Title: Danio rerio etf1, Eukaryotic peptide chain release factor subunit 1

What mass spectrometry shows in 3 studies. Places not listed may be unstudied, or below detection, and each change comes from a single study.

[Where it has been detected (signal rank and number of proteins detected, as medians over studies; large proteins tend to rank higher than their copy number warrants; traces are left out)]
  embryo; rank 830 of 7700 (1 study)
  larva; rank 900 of 6000 (1 study)
  liver; rank 910 of 5200 (1 study)